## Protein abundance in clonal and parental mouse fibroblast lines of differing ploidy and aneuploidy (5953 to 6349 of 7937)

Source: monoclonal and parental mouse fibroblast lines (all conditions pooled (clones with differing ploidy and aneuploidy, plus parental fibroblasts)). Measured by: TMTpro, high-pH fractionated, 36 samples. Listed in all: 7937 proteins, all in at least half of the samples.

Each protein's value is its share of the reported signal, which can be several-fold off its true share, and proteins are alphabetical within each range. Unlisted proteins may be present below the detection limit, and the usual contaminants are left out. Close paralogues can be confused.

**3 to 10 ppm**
2310022A10Rik [G5E8E3]
2410002F23Rik [Q3T9M2]
Aagab [Q8R2R3]
Aar2 [Q8C161]
Abca1 [P41233]
Abhd1 [Q9QZC8]
Acot1 [Q99L15]
Acot11 [Q8VHQ9]
Adamts1 [P97857]
Adgrl3 [D3Z5M6]
Aftph [Q80WT5]
Agfg2 [Q3U2K8]
Ahr [P30561]
Aktip [Q64362]
Aldh1l1 [Q8CIF2]
Alg13 [Q9D8C3]
Alg14 [Q9D081]
Alg3 [Q8K2A8]
Alg8 [Q3URN2]
Alkbh5 [Q3TSG4]
Ankrd49 [Q8VE42]
Antkmt [Q501J2]
Ap1s2 [Q3TIV9]
Apba3 [O88888]
Apc [Q61315]
Arf2 [A2A6T9]
ARHGAP18 [A0A2X0SYS9]
Arid4a [F8VPQ2]
Ark2n [Q0VAW6]
Arl13b [Q640N2]
Armc9 [Q9D2I5]
Arnt [P53762]
Arrb2 [J3JS97]
Asah2 [Q9JHE3]
Asb3 [Q8R5B4]
Atg101 [Q9D8Z6]
Atg2a [Q6P4T0]
Atl1 [Q8BH66]
Atn1 [O35126]
Atp8b2 [D3YXQ5]
Atraid [Q6PGD0]
Atxn1l [P0C7T6]
Atxn3 [Q9CVD2]
AU040320 [Z4YK56]
Bag4 [Q8CI61]
Bcl7c [A0A0U1RNX8]
Bend3 [Q6PAL0]
Birc2 [Q62210]
Bloc1s2 [Q9CWG9]
Bltp1 [A2AAE1]
Bltp3a [Q570Z6]
Bmal1 [A0A1B0GS77]
Bod1 [Q5SQY2]
Brat1 [E9QLK3]
Brwd1 [Q921C3]
Bub1b [Q3UZD6]
C1ra [Q566I6]
C4b [B2RWX2]
Ca5b [Q9QZA0]
Cabin1 [G3X8Q1]
Cacna1a [A0A571BET0]
Calhm2 [Q3V3G1]
Camkk2 [Q8C078]
Cars2 [G3X975]
Ccdc9b [A3KGF9]
Ccn5 [A2AHD1]
Cdk18 [Q04899]
Cdk6 [Q0VBK8]
Cdk7 [Q03147]
Cebpa [P53566]
Cenpc [P49452]
Cep152 [A2AUM9]
Cgrrf1 [Q8BMJ7]
Chd9 [Q8BYH8]
Chst2 [Q80WV3]
Ciao3 [Q7TMW6]
Clstn1 [Q9EPL2]
Cmss1 [Q9CZT6]
Cmtm3 [Q3TA49]
Cnot4 [A0A0R4J1K1]
Cnot6 [Q8K3P5]
COA4 [Q8BT51]
Coil [E9Q284]
Col8a1 [Q00780]
Cpeb4 [Q7TN98]
Creb1 [Q547S9]
Crtc2 [Q3U182]
Crtc3 [Q91X84]
Cryab [P23927]
Csnk1e [Q9JMK2]
Ctdsp2 [Q8BX07]
Ctdspl [P58465]
Cyp2d22 [Q91W87]
Daglb [Q91WC9]
Daxx [Q3UIV3]
Dctpp1 [Q9QY93]
Dennd5a [Q6PAL8]
Dhdds [Q99KU1]
Dipk2a [Q3USZ8]
Dlg3 [A2BEF2]
Dmac2l [Q9CRA7]
Dnajb14 [Q149L6]
Dnttip1 [Q99LB0]
Dpt [Q9QZZ6]
Drosha [Q5HZJ0]
Dus2 [Q9D7B1]
Dzip1l [B2RR42]
submitted name: Immunoglobulin superfamily, DCC subclass, member 4 (E9QAQ0)
submitted name: Transcription factor 7 like 2, T cell specific, HMG box (E9QQ89)
Ecd [Q8BXV4]
Edem2 [Q8BJT9]
Efemp1 [Q8BPB5]
Eif4ebp2 [Q3UFP6]
Entpd2 [O55026]
Epha4 [Q03137]
Evc [P57680]
Fahd2a [Q3TC72]
Fam107b [A0A2I3BR29]
Fam118b [Q8C569]
Fam210b [Q3UFK7]
Fam76a [Q922G2]
Fbxl8 [Q3TD55]
Fbxo21 [Q8VDH1]
Fbxw11 [Q5SRY7]
Fbxw17 [Q8CFE8]
Fcgr1 [P26151]
Fgd1 [P52734]
Fkbpl [O35450]
Fn3krp [Q8K274]
Fosl1 [P48755]
Foxj3 [Q8BUR3]
Fpgs [P48760]
Fsip2 [A2ARZ3]
Ftl2 [Q3ULW5]
Fut10 [Q5F2L2]
G6pc3 [Q6NSQ9]
Ganc [Q5DU67]
Gas1 [A0A286YD87]
Gas2l1 [Q8JZP9]
Gcnt4 [E9Q649]
Gdpd1 [Q9CRY7]
Gins3 [Q9CY94]
Gpn1 [Q8VCE2]
Gpr89 [Q8BS95]
Gstt1 [Q64471]
Gstt3 [Q99L20]
Gtf2h1 [E9QKD9]
Gtf3c6 [Q9DB36]
Gypc [Q78HU7]
H2-M3 [Q31093]
H2bc21 [Q64524]
Haghl [Q9DB32]
Haus8 [Q99L00]
Herc1 [E9PZP8]
Hic1 [Q9R1Y5]
Hivep2 [B2RWU2]
Hmgcr [Q01237]
Hmgcs2 [Q8N7N8]
Hopx [Q8R1H0]
Hoxc13 [P50207]
Hsd11b1 [Q4JHD9]
Hsdl1 [Q8BTX9]
Hspa1l [A1L347]
Hyal2 [O35632]
Hyi [Q8R1F5]
Ice1 [E9Q286]
Ifit1 [Q3U5K8]
Ifitm2 [Q99J93]
Ifrd2 [Q9D8U0]
Ift25 [Q9D6H2]
Igfbp3 [P47878]
Ing2 [Q9ESK4]
Ing3 [Q8VEK6]
Inhba [Q04998]
Islr [A0A146E664]
Itga9 [B8JK39]
Itm2a [Q61500]
Ivns1abp [Q920Q8]
Kat8 [Q3V268]
Kdelr1 [Q99JH8]
Kdm1b [Q8CIG3]
Kdm3a [Q6PCM1]
Khdrbs3 [Q9R226]
Kin [Q8K339]
Klhdc2 [Q4G5Y1]
Krt90 [E9Q1Z0]
Larp7-ps [A2AMD0]
Lipt2 [Q9D009]
Lpin3 [Q571G1]
Lrch4 [Q921G6]
Lrrn4cl [Q3TYX2]
Lsm11 [Q8BUV6]
Lztr1 [Q9CQ33]
Maff [A0A1S6GWH7]
Magee1 [Q6PCZ4]
Magi3 [G5E8T6]
Malsu1 [Q9CWV0]
Maml2 [F6U238]
Map2k6 [Q543Z5]
Mapk12 [O08911]
Mau2 [A0A1D5RLR7]
Med19 [Q8C1S0]
Med6 [Q921D4]
Melk [Q3TJF3]
Mitf [Q08874]
Mmp23 [O88676]
Mpg [Q04841]
Mrc1 [Q2HZ94]
Mrm3 [Q5ND52]
Mt2 [P02798]
Mterf2 [Q8BKY8]
Mtg1 [Q8R2R6]
Mthfsd [Q3URQ7]
Mtm1 [Q9D4L1]
Mtnap1 [Q6PIX9]
Mtss1 [G3X9H7]
Myo1f [Q811E7]
Myo1g [Q5SUA5]
Nab1 [Q61122]
Nanp [Q9CPT3]
Nbea [Q9EPN1]
Nbeal1 [E9PYP2]
Nfya [Q9DBV7]
Nhej1 [Q3KNJ2]
Nkap [Q9D0F4]
Nptxr [Q3UH69]
Nr2c1 [Q505F1]
Nr2c2 [G3X9W4]
Ntaq1 [Q80WB5]
Nudt1 [P53368]
Nudt7 [Q99P30]
Olfml2b [Q3V1G4]
OPHN1 [A0A2X0SSN2]
Orc5 [Q9WUV0]
Pacc1 [Q9CZV9]
Pafah2 [E9QNW6]
Pank4 [Q80YV4]
Parp10 [Q8CIE4]
Parp14 [B2RSI3]
Pcdh7 [A0A0A6YY83]
Pcdha4 [O88689]
Pde4a [O89084]
Pex10 [B1AUE5]
Pex11g [Q6P6M5]
Pex6 [Q99LC9]
Phf21a [A0A498WGG5]
Phka1 [A2AI87]
Pi15 [A0A0R4J126]
Pibf1 [E9Q6K3]
Pigo [Q5DU55]
Pja2 [Q80U04]
Pkp4 [Q68FH0]
Plekhh2 [Q8C115]
Plpp6 [Q9D4F2]
Pmm1 [O35621]
Polr1f [Q78WZ7]
Polr3c [Q9D483]
Polr3f [Q8C108]
Pomp [Q9CQT5]
Ppp1r37 [Q8BKR5]
Prkab2 [Q6PAM0]
Prkce [P16054]
Prkd3 [Q5FWX6]
Prmt6 [Q6NZB1]
Psmb10 [O35955]
Ptpn13 [Q64512]
Ptprk [A0A1W2P7Y1]
Pxylp1 [Q8BHA9]
Pyroxd2 [B9EIT1]
CUB domain-containing protein (Q3TD85)
Ig-like domain-containing protein (Q544V4)
Uncharacterized protein C1orf21 homolog (Q8K207)
UPF0235 protein C15orf40 homolog (Q9CRC3)
R3hdm2 [Q80TM6]
Racgap1 [Q9WVM1]
Rassf8 [Q8CJ96]
Rb1 [P13405]
Rbm33 [Q9CXK9]
Rce1 [P57791]
Reck [A2RSP9]
Rell1 [Q8K2J7]
Rex1bd [Q9CYZ6]
Rgl2 [A0A068BD34]
Rhod [A0A494B9H3]
Ric1 [E9QPA1]
Ring1 [A0A068BFS4]
Rit1 [A0A1S6GWG2]
Rlim [Q9WTV7]
Rnf34 [Q99KR6]
Rp9 [Q3UK75]
Rpgrip1l [Q8CG73]
Rpp38 [A2AJG0]
Rpp40 [Q8R1F9]
Rpusd4 [Q9CWX4]
Rsbn1 [Q80T69]
Samd1 [D3YXK1]
Scaf4 [Q7TSH6]
Scai [Q8C8N2]
Scap [Q6GQT6]
Scara5 [Q8K299]
Scrn3 [Q3TMH2]
Sdc3 [Q64519]
Sft2d3 [Q9CSV6]
Slc12a6 [Q924N4]
Slc18b1 [D3Z5L6]
Slc25a36 [Q922G0]
Slc26a11 [Q80ZD3]
Slc2a8 [Q9JIF3]
Slc35e1 [Q8CD26]
Slc49a4 [Q8BFQ6]
Slc8a1 [G3X9J1]
Smg6 [P61406]
Smim20 [D3Z7Q2]
Snip1 [Q8BIZ6]
Snupn [Q80W37]
Snx16 [Q8C080]
Snx21 [Q3UR97]
Sp3 [O70494]
Speg [E9QQ25]
Spice1 [Q8C804]
Spryd3 [E9Q9B3]
Srd5a3 [Q9WUP4]
Srebf2 [Q3U1N2]
Srxn1 [A2AQU8]
Ss18 [Q62280]
St6galnac4 [Q3UMI2]
Stard5 [Q9EPQ7]
Stk17b [Q8BG48]
Supt3 [B0QZW4]
Supt7l [Q3UMC6]
Szrd1 [Q6NXN1]
Szt2 [A2A9C3]
Tacc3 [Q99LH8]
Taf5l [Q91WQ5]
Taf7 [Q9R1C0]
Tango2 [P54797]
Tasor2 [Q5DTT3]
Tatdn2 [Q571H2]
Tbc1d12 [E9QQ68]
Tbc1d20 [Q3TFW3]
Tgfbrap1 [Q3UR70]
Tgs1 [Q923W1]
Them6 [Q80ZW2]
Thtpa [Q8JZL3]
Tmco3 [Q8BH01]
Tmem134 [A0A7N9VSI9]
Tmem160 [Q9D938]
Tmem199 [Q3TZ80]
Tmem39b [Q810L4]
Tmub1 [E9QN77]
Tnip1 [E9QM75]
Topbp1 [Q6ZQF0]
Trappc2 [Q5J9A9]
Trex1 [Q91XB0]
Trim12c [D3Z3L3]
Trim21 [Q3U7K7]
Trim41 [Q5NCC3]
Trpv2 [Q9WTR1]
Tubal3 [Q3UX10]
Tut1 [Q8R3F9]
Twnk [Q8CIW5]
Txlng [Q8BHN1]
Txndc11 [Q3U194]
Txndc16 [Q7TN22]
Tyk2 [E9QJS1]
Tyw5 [A2RSX7]
Ube2d1 [Q3UFQ4]
Ugt1a6b [Q6XL46]
Ulk1 [Q3UFT4]
Unc5c [Q3UQ08]
Uqcc3 [Q8K2T4]
Usp33 [Q8R5K2]
Usp38 [Q6ZPG3]
Vmp1 [Q99KU0]
Vrk3 [Q3TAR6]
Wipi2 [Q80W47]
Wnt5a [P22725]
Wwp1 [B9EKB3]
Wwp2 [Q9DBH0]
Xpr1 [E3VX19]
Zbed3 [Q3TSB2]
Zbtb7a [B7ZWA9]
Zer1 [Q80ZJ6]
Zfand2b [Q91X58]
Zfp869 [Q8C0L3]
Zgpat [Q8VDM1]
Zkscan3 [A0A0R4J1L3]
Zmat3 [B9EI21]
Znf143 [O70230]
Znf318 [Q99PP2]
Znf516 [Q7TSH3]
Znf768 [Q8R0T2]
Znf865 [Q3U3I9]
Znhit6 [Q3UFB2]
Zrsr2 [B1B0E8]
Zscan21 [Q07231]
Zscan26 [Q5RJ54]